Title: Pseudomonas putida Branched-chain amino acid ABC transporter, ATP-binding protein (PP_4864)

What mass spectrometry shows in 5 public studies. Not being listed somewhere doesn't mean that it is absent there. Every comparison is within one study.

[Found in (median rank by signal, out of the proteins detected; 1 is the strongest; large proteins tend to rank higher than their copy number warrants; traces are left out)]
  cultured cells; rank 1100 of 1800 (3 studies, 900 to 1300)

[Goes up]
  engineered Pseudomonas putida KT2440 strain 2162 cells | gacA deletion vs parent strain | quantified only in gacA deletion (n=4)
  Pseudomonas putida KT2440 wild-type strain cultures | acetate vs glucose as carbon source | quantified only in WT acetate (n=3)
  cells of engineered Pseudomonas putida KT2440 strains | evolved strain LSM1 vs parental strain JE3692, both in high sugar mixture medium | quantified only in Evolved sugar mix (n=4)